**Homo sapiens Rab11 family-interacting protein 4 (RAB11FIP4) [Q86YS3]**

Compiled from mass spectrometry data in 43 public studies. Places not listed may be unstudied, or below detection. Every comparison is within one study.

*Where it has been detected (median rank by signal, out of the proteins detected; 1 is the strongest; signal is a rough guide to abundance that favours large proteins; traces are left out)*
* colon organoids | rank 2400 of 6800 (1 study)
* trophoblast stem cells | rank 2400 of 5200 (2 studies, 1400 to 3400)
* intestinal organoid monolayers | rank 3300 of 6300 (1 study)
* HepG2 cells | rank 4000 of 8200 (7 studies, 2900 to 5200)
* VL-17A cells | rank 3500 of 6100 (1 study)
* intestinal organoid monolayers (Homo sapiens with microbial community) | rank 3600 of 6300 (1 study)
* induced hepatocytes | rank 3600 of 5900 (1 study)
* HT-29 cells | rank 4600 of 9400 (2 studies, 4000 to 5200)
* neutrophils | rank 3500 of 5000 (1 study)
* colorectal tumor | rank 5100 of 10000 (1 study)
* Ishikawa cells | rank 4500 of 6800 (1 study)
* embryonic stem cells | rank 5400 of 8900 (1 study)
* foreskin fibroblasts | rank 5600 of 8800 (1 study)
* induced pluripotent stem cells | rank 5200 of 7600 (2 studies, 4900 to 5500)
* embryoid bodies | rank 6000 of 9500 (1 study)
* HEK293 cells | rank 6200 of 9200 (2 studies, 5000 to 7500)

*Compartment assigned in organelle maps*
* nucleus (UniProt gives endosome and cytoplasm) | NCI-H1975 cells, NCI-H2009 cells, NCI-H727 cells

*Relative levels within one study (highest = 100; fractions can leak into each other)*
* stomach cancer cell lines 100, urinary tract cancer cells 69, endometrium cancer cell lines 61, large intestine cancer cell lines 58, down to soft tissue cancer cell lines 26
* SUM185PE cells 100, HCC1937 cells 89, HCC1599 cells 59, MDA-MB-468 cells 59, down to BT-549 cells 33
* embryoid bodies 100, embryonic stem cells 49, foreskin fibroblasts 46
* MOLT-16 cells 100, COG-LL-402h cells 84, CCRF-SB cells 73, RCH-ACV cells 72, down to DND-41 cells 13
* PLC/PRF/5 cells 100, HepG2 cells 51, Huh7 cells 51, Hep3B cells 49, down to PH5CH hepatocytes 17
* PLC/PRF/5 cells 100, HepG2 cells 51, Huh7 cells 51, Hep3B cells 49, down to PH5CH cells 17

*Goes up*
* interferon gamma (600 ng/ml, 48 h) vs DMSO vehicle control, in colorectal cancer patient-derived organoid cells expanded in culture: 2.4-fold (n=3)
* Torin plus ATR inhibitor vs Torin alone, in cultured human cells (FamB set): 1.7-fold (n=4)
* embryoid body differentiation vs undifferentiated stem cells, in embryoid bodies differentiated from human H9 embryonic stem cells vs human H9 embryonic stem cells: 2.2-fold (n=3)
* embryoid body differentiation vs undifferentiated stem cells, in embryoid bodies differentiated from human HS980 embryonic stem cells vs human HS980 embryonic stem cells: 2-fold (n=3)
* MLN4924 (2 µM, 24 h) vs DMSO, in human HEK293T cells: 1.8-fold (n=3)
* MG132 vs DMSO in complete medium, in human HEK293T cells: 3.5-fold (n=4)
* MLN4924 vs DMSO in complete medium, in human HEK293T cells: 1.9-fold (n=4)
* MG132 vs DMSO in cysteine-free medium, in human HEK293T cells: 2.3-fold (n=4)
* MLN4924 vs DMSO in cysteine-free medium, in human HEK293T cells: 1.7-fold (n=4)
* induced hepatocytes vs iPSCs, both control, in induced hepatocytes differentiated from human iPSCs in culture vs human induced pluripotent stem cells: 1.8-fold (n=5)
* day 9 of differentiation vs day 0 iPSCs, in human Ff-I01 iPSCs differentiated into hepatocyte-like cells in 2D culture: 1.8-fold (n=3)
* day 11 of differentiation vs day 0 iPSCs, in human Ff-I01 iPSCs differentiated into hepatocyte-like cells in 2D culture: 2.2-fold (n=3)
* day 13 of differentiation vs day 0 iPSCs, in human Ff-I01 iPSCs differentiated into hepatocyte-like cells in 2D culture: 2.1-fold (n=3)
* day 17 of differentiation vs day 0 iPSCs, in human Ff-I01 iPSCs differentiated into hepatocyte-like cells in 2D culture: 2.6-fold (n=2)
* day 21 of differentiation vs day 0 iPSCs, in human Ff-I01 iPSCs differentiated into hepatocyte-like cells in 2D culture: 2.5-fold (n=3)
* STARD7 shRNA knockdown vs control shRNA, in human MCF7 breast cancer cells: 1.9-fold (n=3)
* dexamethasone plus spironolactone 10 µM vs solvent control, in human MM1.S multiple myeloma cells: 1.8-fold (n=4)
* hypoxia vs normoxia, both at pH 6.4, in human SW1222 colorectal cancer cells: 1.7-fold (n=3)
* acidic pH 6.4 vs pH 7.4, both in hypoxia, in human SW1222 colorectal cancer cells: 3.1-fold (n=3)

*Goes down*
* EBV infection (7 days) vs uninfected, in primary B cells isolated from human peripheral blood and cultured: 1.5-fold (n=3)
* EBV infection (14 days) vs uninfected, in primary B cells isolated from human peripheral blood and cultured: 2.1-fold (n=3)
* EBV infection (28 days) vs uninfected, in primary B cells isolated from human peripheral blood and cultured: 2.2-fold (n=3)
* embryoid bodies vs iPSCs, in embryoid bodies differentiated from human hi12 iPSCs vs human hi12 induced pluripotent stem cells: 1.9-fold (n=3)
* MARCHF6 knockout vs non-targeting control, in human HEK293T cells: 1.3-fold (n=3)
* Ngn2-induced neurons (18 days) vs hiPSCs, in human hiPSC-derived Ngn2-induced neurons vs human hiPSCs: 41-fold (n=2)
* passage 0 vs day 17 of differentiation, in human induced pluripotent stem cells differentiated into keratinocytes in culture: 3-fold (n=5)
* day 3 of neuronal differentiation vs undifferentiated iPSCs, in human KOLF2.1J iPSCs differentiated into neurons in culture: 2.2-fold (n=5)
* squamous cell carcinoma vs adenocarcinoma, in early-stage non-small cell lung cancer tumours: 1.6-fold (n=32)
* MVA infection (12 h) vs mock-infected (12 h), in PMA-differentiated human THP-1 macrophages: 2.1-fold (n=2)
* MVA infection with cytosine arabinoside (12 h) vs mock-infected (12 h), in PMA-differentiated human THP-1 macrophages: 2.1-fold (n=2)
* heat-inactivated MVA (12 h) vs mock-infected (12 h), in PMA-differentiated human THP-1 macrophages: 2.3-fold (n=2)
* 100 mM ethanol for 48 h vs untreated, in human VL-17A cells (HepG2 derivative overexpressing alcohol dehydrogenase and CYP2E1): 1.8-fold (n=5)

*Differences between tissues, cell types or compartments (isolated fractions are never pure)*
* HepG2 cells vs PH5CH hepatocytes, in Homo sapiens: 2.8-fold higher (n=3)
* HLE cells vs PH5CH hepatocytes, in Homo sapiens: 1.9-fold higher (n=3)

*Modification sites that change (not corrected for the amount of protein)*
* S298 phosphorylation (Q86YS3): USP7 inhibitor (2 h) vs untreated, in human retinal pigment epithelial cells: 1.4-fold lower (n=3)
* S298 phosphorylation (Q86YS3): okadaic acid vs untreated, in human retinal pigment epithelial cells: 1.4-fold lower (n=3)
* S527 phosphorylation (Q86YS3): 10% serum (10 min) vs untreated, in human DLD-1 cells: 1.9-fold higher (n=4)
* S527 phosphorylation (Q86YS3): 10% serum (10 min) vs untreated, in human HaCaT cells: 4.2-fold higher (n=4)
* S527 phosphorylation (Q86YS3): glucagon vs vehicle, in human hepatocellular carcinoma cells, phosphopeptide-enriched: quantified only in glucagon (n=4)
* S527 phosphorylation (Q86YS3): additional 10% serum (10 min) vs untreated, in human SU-DHL-4 cells: 2-fold lower (n=4)
* T257 phosphorylation (Q86YS3): 10% serum (10 min) vs untreated, in human BT-474 cells: 2.5-fold lower (n=4)